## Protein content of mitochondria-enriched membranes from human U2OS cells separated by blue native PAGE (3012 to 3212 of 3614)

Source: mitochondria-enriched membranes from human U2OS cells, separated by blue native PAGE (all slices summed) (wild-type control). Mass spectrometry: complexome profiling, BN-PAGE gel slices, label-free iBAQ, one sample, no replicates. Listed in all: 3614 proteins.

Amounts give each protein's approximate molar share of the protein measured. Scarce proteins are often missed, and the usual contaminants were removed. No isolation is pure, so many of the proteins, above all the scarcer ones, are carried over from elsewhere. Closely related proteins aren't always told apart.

| rank | gene | description | amount (ppm) | annotated in |
| --- | --- | --- | --- | --- |
| 3012 | LRRC4C | Leucine-rich repeat-containing protein 4C | 5.6 | postsynaptic cell membrane |
| 3013 | SIN3A | Paired amphipathic helix protein Sin3a | 5.6 | nucleus and nucleolus |
| 3014 | KIDINS220 | Kinase D-interacting substrate of 220 kDa | 5.5 | membrane and late endosome |
| 3015 | GALK1 | Galactokinase | 5.5 |  |
| 3016 | SRRM2 | Serine/arginine repetitive matrix protein 2 | 5.5 | nucleus |
| 3017 | EIF2S2 | Eukaryotic translation initiation factor 2 subunit 2 | 5.5 | cytoplasm and cytosol |
| 3018 | ITGA7 | Integrin alpha-7 | 5.5 | membrane |
| 3019 | PUM1 | Pumilio homolog 1 | 5.5 | cytoplasm and p-body |
| 3020 | COG8 | Conserved oligomeric Golgi complex subunit 8 | 5.5 | Golgi |
| 3021 | NCK2 | Cytoplasmic protein NCK2 | 5.5 | cytoplasm and endoplasmic reticulum |
| 3022 | PGM1 | Phosphoglucomutase-1 | 5.5 | cytoplasm |
| 3023 | VPS39 | Vam6/Vps39-like protein | 5.5 | cytoplasm and lysosome |
| 3024 | VPS51 | Vacuolar protein sorting-associated protein 51 homolog | 5.5 | Golgi and recycling endosome |
| 3025 | TENM2 | Teneurin-2 | 5.5 | cell membrane and presynaptic cell membrane |
| 3026 | SIPA1 | Signal-induced proliferation-associated protein 1 | 5.4 | nucleus and cytoplasm |
| 3027 | GNA12 | Guanine nucleotide-binding protein subunit alpha-12 | 5.4 | cell membrane and lateral cell membrane |
| 3028 | SLC25A21 | Mitochondrial 2-oxodicarboxylate carrier | 5.4 | mitochondrion |
| 3029 | MICAL2 | [F-actin]-monooxygenase MICAL2 | 5.4 | nucleus and cytoplasm |
| 3030 | UBXN1 | UBX domain-containing protein 1 | 5.4 | cytoplasm |
| 3031 | HACL1 | 2-hydroxyacyl-CoA lyase 1 | 5.4 | peroxisome |
| 3032 | GPR89A/GPR89B | Golgi pH regulator A | 5.4 | Golgi |
| 3033 | MOCS2 | Molybdopterin synthase catalytic subunit | 5.4 | cytoplasm and cytosol |
| 3034 | HSPBP1 | Hsp70-binding protein 1 | 5.4 |  |
| 3035 | TP53BP2 | Apoptosis-stimulating of p53 protein 2 | 5.3 | cytoplasm and perinuclear region |
| 3036 | PPP6C | Serine/threonine-protein phosphatase 6 catalytic subunit | 5.3 | mitochondrion and cytoplasm |
| 3037 | MICALL1 | MICAL-like protein 1 | 5.3 | recycling endosome membrane and late endosome membrane |
| 3038 | NEDD1 | Protein NEDD1 | 5.3 | cytoplasm and cytoskeleton |
| 3039 | NUP93 | Nuclear pore complex protein Nup93 | 5.3 | nucleus and nuclear pore complex |
| 3040 | PPP1R18 | Phostensin | 5.3 | cytoplasm and cytoskeleton |
| 3041 | CSNK1G1 | Casein kinase I isoform gamma-1 | 5.3 | cytoplasm |
| 3042 | SORBS3 | Vinexin | 5.3 | cell junction and cytoplasm |
| 3043 | RAB3GAP2 | Rab3 GTPase-activating protein non-catalytic subunit | 5.3 | cytoplasm and endoplasmic reticulum |
| 3044 | TMEM50A | Transmembrane protein 50A | 5.2 | membrane |
| 3045 | SLC6A8 | Sodium- and chloride-dependent creatine transporter 1 | 5.2 | cell membrane and apical cell membrane |
| 3046 | MKRN2 | E3 ubiquitin-protein ligase makorin-2 | 5.2 | cytoplasm and nucleus |
| 3047 | BBS1 | BBSome complex member BBS1 | 5.2 | cell projection and cilium membrane |
| 3048 | TRMT1 | tRNA (guanine(26)-N(2))-dimethyltransferase | 5.2 | mitochondrion and nucleus |
| 3049 | KIAA2013 | Uncharacterized protein KIAA2013 | 5.2 | membrane |
| 3050 | JAK1 | Tyrosine-protein kinase JAK1 | 5.2 | endomembrane system |
| 3051 | CNNM2 | Metal transporter CNNM2 | 5.2 | cell membrane |
| 3052 | MCOLN1 | Mucolipin-1 | 5.2 | late endosome membrane and lysosome |
| 3053 | FNBP1L | Formin-binding protein 1-like | 5.2 | cytoplasm and cytoskeleton |
| 3054 | TNS3 | Tensin-3 | 5.1 | cell junction and focal adhesion |
| 3055 | CHDH | Choline dehydrogenase, mitochondrial | 5.1 | mitochondrion |
| 3056 | XRN1 | 5'-3' exoribonuclease 1 | 5.1 | cytoplasm |
| 3057 | PRPF8 | Pre-mRNA-processing-splicing factor 8 | 5.1 | nucleus |
| 3058 | AGAP1 | Arf-GAP with GTPase, ANK repeat and PH domain-containing protein 1 | 5.1 | cytoplasm |
| 3059 | FZD7 | Frizzled-7 | 5.1 | cell membrane and endosome membrane |
| 3060 | FERMT1 | Fermitin family homolog 1 | 5.1 | cytoplasm and cytoskeleton |
| 3061 | LRRC8C | Volume-regulated anion channel subunit LRRC8C | 5.1 | cell membrane and endoplasmic reticulum |
| 3062 | SLC9A8 | Sodium/hydrogen exchanger 8 | 5.1 | Golgi and endosome |
| 3063 | PHLDB1 | Pleckstrin homology-like domain family B member 1 | 5.1 |  |
| 3064 | CHERP | Calcium homeostasis endoplasmic reticulum protein | 5.1 | cytoplasm and perinuclear region |
| 3065 | CTBP1 | C-terminal-binding protein 1 | 5 | cytoplasm and nucleus |
| 3066 | TTI1 | TELO2-interacting protein 1 homolog | 5 | cytoplasm |
| 3067 | ABCC5 | ATP-binding cassette sub-family C member 5 | 5 | basolateral cell membrane and Golgi |
| 3068 | PPIL3 | Peptidyl-prolyl cis-trans isomerase-like 3 | 5 |  |
| 3069 | SGPL1 | Sphingosine-1-phosphate lyase 1 | 5 | endoplasmic reticulum |
| 3070 | HBS1L | HBS1-like protein | 5 | cytoplasm |
| 3071 | ATP13A3 | Polyamine-transporting ATPase 13A3 | 5 | recycling endosome membrane and early endosome membrane |
| 3072 | ANXA8L1/ANXA8 | Annexin A8-like protein 1 | 5 |  |
| 3073 | WNK2/WNK3 | Serine/threonine-protein kinase WNK2 | 5 | cytoplasm and cell membrane |
| 3074 | PPP1R3A | Protein phosphatase 1 regulatory subunit 3A | 4.9 | membrane |
| 3075 | ATP2C1 | Calcium-transporting ATPase type 2C member 1 | 4.9 | Golgi |
| 3076 | DCAF7 | DDB1- and CUL4-associated factor 7 | 4.9 | cytoplasm and nucleus |
| 3077 | PTPRM | Receptor-type tyrosine-protein phosphatase mu | 4.9 | cell membrane |
| 3078 | RAB38 | Ras-related protein Rab-38 | 4.9 | cell membrane and melanosome |
| 3079 | ADK | Adenosine kinase | 4.9 | nucleus and cytoplasm |
| 3080 | HPCAL1/HPCA/NCALD | Hippocalcin-like protein 1 | 4.9 | membrane |
| 3081 | TRIOBP | TRIO and F-actin-binding protein | 4.9 | nucleus and cytoplasm |
| 3082 | ACBD5 | Acyl-CoA-binding domain-containing protein 5 | 4.9 | peroxisome |
| 3083 | NHSL3 | NHS-like protein 3 | 4.9 |  |
| 3084 | CUL2 | Cullin-2 | 4.9 | nucleus |
| 3085 | EHD2 | EH domain-containing protein 2 | 4.9 | cell membrane and membrane |
| 3086 | HINT3 | Adenosine 5'-monophosphoramidase HINT3 | 4.9 | cytoplasm and nucleus |
| 3087 | LAMB3 | Laminin subunit beta-3 | 4.8 | secreted and extracellular space |
| 3088 | VPS53 | Vacuolar protein sorting-associated protein 53 homolog | 4.8 | Golgi and endosome membrane |
| 3089 | IMPA1 | Inositol monophosphatase 1 | 4.8 | cytoplasm |
| 3090 | GULP1 | PTB domain-containing engulfment adapter protein 1 | 4.8 | cytoplasm |
| 3091 | USP19 | Ubiquitin carboxyl-terminal hydrolase 19 | 4.8 | endoplasmic reticulum |
| 3092 | GRIPAP1 | GRIP1-associated protein 1 | 4.8 | early endosome membrane and recycling endosome membrane |
| 3093 | AMDHD2 | N-acetylglucosamine-6-phosphate deacetylase | 4.8 |  |
| 3094 | RIC8A | Chaperone Ric-8A | 4.8 | cytoplasm and cell cortex |
| 3095 | RBFA | Putative ribosome-binding factor A, mitochondrial | 4.8 | mitochondrion |
| 3096 | AADAT | Kynurenine/alpha-aminoadipate aminotransferase, mitochondrial | 4.8 | mitochondrion |
| 3097 | RPUSD3 | Mitochondrial mRNA pseudouridine synthase RPUSD3 | 4.8 | mitochondrion |
| 3098 | SYAP1 | Synapse-associated protein 1 | 4.8 | cytoplasm and perinuclear region |
| 3099 | FRMD5 | FERM domain-containing protein 5 | 4.7 | membrane and cell junction |
| 3100 | SPECC1 | Cytospin-B | 4.7 | nucleus and membrane |
| 3101 | BICD1 | Protein bicaudal D homolog 1 | 4.7 | Golgi |
| 3102 | CHMP4B | Charged multivesicular body protein 4b | 4.7 | cytoplasm and cytosol |
| 3103 | SLC38A1 | Sodium-coupled neutral amino acid symporter 1 | 4.7 | cell membrane |
| 3104 | TMF1 | TATA element modulatory factor | 4.7 | cytoplasm and nucleus |
| 3105 | ADCY7 | Adenylate cyclase type 7 | 4.6 | membrane |
| 3106 | PAK1 | Serine/threonine-protein kinase PAK 1 | 4.6 | cytoplasm and cell junction |
| 3107 | HCFC1 | Host cell factor 1 | 4.6 | cytoplasm and nucleus |
| 3108 | SRRT | Serrate RNA effector molecule homolog | 4.6 | nucleus and nucleoplasm |
| 3109 | PPP1R9B | Neurabin-2 | 4.6 | cytoplasm and cytoskeleton |
| 3110 | VPS28 | Vacuolar protein sorting-associated protein 28 homolog | 4.5 | cell membrane and late endosome membrane |
| 3111 | EFL1 | Elongation factor-like GTPase 1 | 4.5 |  |
| 3112 | LRRC15 | Leucine-rich repeat-containing protein 15 | 4.5 | cell membrane |
| 3113 | TJP1 | Tight junction protein 1 | 4.5 | cell membrane and cell junction |
| 3114 | TRIM3 | Tripartite motif-containing protein 3 | 4.5 | cytoplasm and early endosome |
| 3115 | KDM3B | Lysine-specific demethylase 3B | 4.5 | nucleus |
| 3116 | TRIP12 | E3 ubiquitin-protein ligase TRIP12 | 4.5 | nucleus and nucleoplasm |
| 3117 | RPL7A | Large ribosomal subunit protein eL8 | 4.4 | cytoplasm |
| 3118 | POLR2B | DNA-directed RNA polymerase II subunit RPB2 | 4.4 | nucleus |
| 3119 | FRYL | Protein furry homolog-like | 4.4 |  |
| 3120 | SNX30 | Sorting nexin-30 | 4.4 | early endosome membrane |
| 3121 | MRM2 | rRNA methyltransferase 2, mitochondrial | 4.4 | mitochondrion |
| 3122 | PRPS2/PRPS1 | Ribose-phosphate pyrophosphokinase 2 | 4.4 |  |
| 3123 | LRRC40 | Leucine-rich repeat-containing protein 40 | 4.4 |  |
| 3124 | SPAST | Spastin | 4.4 | membrane and endoplasmic reticulum |
| 3125 | CEP76 | Centrosomal protein of 76 kDa | 4.4 | cytoplasm and cytoskeleton |
| 3126 | TACC3 | Transforming acidic coiled-coil-containing protein 3 | 4.4 | cytoplasm and cytoskeleton |
| 3127 | DHX15 | ATP-dependent RNA helicase DHX15 | 4.3 | nucleus and nucleolus |
| 3128 | RHPN1 | Rhophilin-1 | 4.3 |  |
| 3129 | NUP107 | Nuclear pore complex protein Nup107 | 4.3 | nucleus and nuclear pore complex |
| 3130 | DTNB | Dystrobrevin beta | 4.3 | cytoplasm and postsynaptic density |
| 3131 | IMPDH1 | Inosine-5'-monophosphate dehydrogenase 1 | 4.3 | cytoplasm and nucleus |
| 3132 | CCDC93 | Coiled-coil domain-containing protein 93 | 4.3 | early endosome |
| 3133 | MAP3K20 | Mitogen-activated protein kinase kinase kinase 20 | 4.3 | cytoplasm and nucleus |
| 3134 | SRGAP2/SRGAP2B/SRGAP2C/… | SLIT-ROBO Rho GTPase-activating protein 2 | 4.3 | cell membrane and cell projection |
| 3135 | ETFBKMT | Electron transfer flavoprotein beta subunit lysine methyltransferase | 4.3 | cytoplasm and mitochondrion |
| 3136 | PKP4 | Plakophilin-4 | 4.3 | cell junction and desmosome |
| 3137 | MRS2 | Magnesium transporter MRS2 homolog, mitochondrial | 4.3 | mitochondrion |
| 3138 | CHD4 | Chromodomain-helicase-DNA-binding protein 4 | 4.3 | nucleus and cytoplasm |
| 3139 | SH3PXD2B | SH3 and PX domain-containing protein 2B | 4.2 | cytoplasm and cell projection |
| 3140 | NUBP2 | Cytosolic Fe-S cluster assembly factor NUBP2 | 4.2 | nucleus and cytoplasm |
| 3141 | PPP4R1 | Serine/threonine-protein phosphatase 4 regulatory subunit 1 | 4.2 |  |
| 3142 | SPAG1 | Sperm-associated antigen 1 | 4.2 | cytoplasm and dynein axonemal particle |
| 3143 | BIRC6 | Dual E2 ubiquitin-conjugating enzyme/E3 ubiquitin-protein ligase BIRC6 | 4.2 | Golgi and endosome |
| 3144 | DRG2 | Developmentally-regulated GTP-binding protein 2 | 4.2 | nucleus and cytoplasm |
| 3145 | RAB6B | Ras-related protein Rab-6B | 4.2 | Golgi and endoplasmic reticulum |
| 3146 | FLII | Protein flightless-1 homolog | 4.1 | nucleus and cytoplasm |
| 3147 | FKBP15 | FK506-binding protein 15 | 4.1 | cytoplasm and cell projection |
| 3148 | WDR91 | WD repeat-containing protein 91 | 4.1 | early endosome membrane and late endosome membrane |
| 3149 | ADCY9 | Adenylate cyclase type 9 | 4.1 | cell membrane |
| 3150 | SNF8 | Vacuolar-sorting protein SNF8 | 4.1 | cytoplasm and endosome membrane |
| 3151 | NFASC | Neurofascin | 4.1 | cell membrane and cell junction |
| 3152 | ELFN2 | Protein phosphatase 1 regulatory subunit 29 | 4.1 | membrane |
| 3153 | TTLL12 | Tubulin--tyrosine ligase-like protein 12 | 4.1 | cytoplasm and midbody |
| 3154 | TMEM63A | Mechanosensitive cation channel TMEM63A | 4.1 | lysosome and early endosome membrane |
| 3155 | MON1B | Vacuolar fusion protein MON1 homolog B | 4.1 |  |
| 3156 | MELK | Maternal embryonic leucine zipper kinase | 4 | cell membrane |
| 3157 | IRF2BP2 | Interferon regulatory factor 2-binding protein 2 | 4 | cytoplasm and nucleus |
| 3158 | SETD9 | SET domain-containing protein 9 | 4 |  |
| 3159 | ARHGEF40 | Rho guanine nucleotide exchange factor 40 | 4 | cytoplasm |
| 3160 | TMEM94 | Transmembrane protein 94 | 4 | endoplasmic reticulum |
| 3161 | RHBDF1 | Inactive rhomboid protein 1 | 4 | endoplasmic reticulum and Golgi |
| 3162 | POLDIP3 | Polymerase delta-interacting protein 3 | 4 | nucleus and cytoplasm |
| 3163 | ARHGEF7 | Rho guanine nucleotide exchange factor 7 | 4 | cell junction and focal adhesion |
| 3164 | HPF1 | Histone PARylation factor 1 | 4 | chromosome and nucleus |
| 3165 | MICALL2 | MICAL-like protein 2 | 3.9 | cell membrane and cell junction |
| 3166 | GNPDA2 | Glucosamine-6-phosphate deaminase 2 | 3.9 | cytoplasm |
| 3167 | SDHAF2 | Succinate dehydrogenase assembly factor 2, mitochondrial | 3.9 | mitochondrion |
| 3168 | AKAP1 | A-kinase anchor protein 1, mitochondrial | 3.9 | mitochondrion |
| 3169 | SCYL1 | N-terminal kinase-like protein | 3.9 | cytoplasm and cytoskeleton |
| 3170 | AGRN | Agrin | 3.9 | secreted and extracellular space |
| 3171 | CDC42BPA | Serine/threonine-protein kinase MRCK alpha | 3.9 | cytoplasm and cell projection |
| 3172 | TPP2 | Tripeptidyl-peptidase 2 | 3.9 | cytoplasm and nucleus |
| 3173 | BTD | Biotinidase | 3.9 | secreted and extracellular space |
| 3174 | FAM83D | Protein FAM83D | 3.8 | cytoplasm and cytoskeleton |
| 3175 | ARHGAP5 | Rho GTPase-activating protein 5 | 3.8 | cytoplasm and cell membrane |
| 3176 | GTF2F1 | General transcription factor IIF subunit 1 | 3.8 | nucleus |
| 3177 | COG6 | Conserved oligomeric Golgi complex subunit 6 | 3.8 | Golgi |
| 3178 | SYNPO | Synaptopodin | 3.8 | cytoplasm and cytoskeleton |
| 3179 | LGALSL | Galectin-related protein | 3.8 |  |
| 3180 | RACGAP1 | Rac GTPase-activating protein 1 | 3.8 | nucleus and cytoplasm |
| 3181 | SMARCC2 | SWI/SNF complex subunit SMARCC2 | 3.7 | nucleus |
| 3182 | MKI67 | Proliferation marker protein Ki-67 | 3.7 | chromosome and nucleus |
| 3183 | NOCT | Nocturnin | 3.7 | cytoplasm and nucleus |
| 3184 | COQ4 | Ubiquinone biosynthesis protein COQ4 homolog, mitochondrial | 3.7 | mitochondrion |
| 3185 | BARGIN/SH3BP1 | Bargin | 3.7 | cell membrane and cytoplasm |
| 3186 | GTPBP8 | GTP-binding protein 8 | 3.7 |  |
| 3187 | RAB30 | Ras-related protein Rab-30 | 3.7 | membrane and Golgi |
| 3188 | NHLRC2 | NHL repeat-containing protein 2 | 3.7 | cytoplasm and cytosol |
| 3189 | GGT2P/GGT1/GGT3P | Inactive glutathione hydrolase 2 | 3.7 | cytoplasm and perinuclear region |
| 3190 | GLYR1 | Cytokine-like nuclear factor N-PAC | 3.7 | nucleus and chromosome |
| 3191 | FAM91A1 | Protein FAM91A1 | 3.7 | Golgi and cytoplasmic vesicle |
| 3192 | TSR1 | Pre-rRNA-processing protein TSR1 homolog | 3.6 | nucleus and nucleolus |
| 3193 | NOP2 | 28S rRNA (cytosine(4447)-C(5))-methyltransferase | 3.6 | nucleus and nucleolus |
| 3194 | NRP1 | Neuropilin-1 | 3.6 | secreted and mitochondrion |
| 3195 | VRK2 | Serine/threonine-protein kinase VRK2 | 3.6 | cytoplasm and endoplasmic reticulum |
| 3196 | SHOC2 | Leucine-rich repeat protein SHOC-2 | 3.6 | cytoplasm and nucleus |
| 3197 | HGH1 | Protein HGH1 homolog | 3.6 |  |
| 3198 | NELFCD | Negative elongation factor C/D | 3.6 | nucleus |
| 3199 | DNMBP | Dynamin-binding protein | 3.5 | cytoplasm and Golgi |
| 3200 | INF2 | Inverted formin-2 | 3.5 | cytoplasm and perinuclear region |
| 3201 | AP3B1 | AP-3 complex subunit beta-1 | 3.5 | cytoplasmic vesicle and clathrin-coated vesicle membrane |
| 3202 | PHLDB2 | Pleckstrin homology-like domain family B member 2 | 3.5 | cytoplasm and cell cortex |
| 3203 | ADAM15 | Disintegrin and metalloproteinase domain-containing protein 15 | 3.5 | endomembrane system and cell junction |
| 3204 | MIGA2 | Mitoguardin 2 | 3.5 | mitochondrion |
| 3205 | SLC35A1 | CMP-sialic acid transporter | 3.5 | Golgi |
| 3206 | CRNKL1 | Crooked neck-like protein 1 | 3.5 | nucleus |
| 3207 | RRP1B | Ribosomal RNA processing protein 1 homolog B | 3.5 | nucleus and nucleolus |
| 3208 | WASHC5 | WASH complex subunit 5 | 3.5 | cytoplasm and cytosol |
| 3209 | ARHGAP12 | Rho GTPase-activating protein 12 | 3.5 |  |
| 3210 | STRN4 | Striatin-4 | 3.5 | cytoplasm |
| 3211 | PYCR3 | Pyrroline-5-carboxylate reductase 3 | 3.4 | cytoplasm |
| 3212 | RSAD1 | Radical S-adenosyl methionine domain-containing protein 1, mitochondrial | 3.4 | mitochondrion |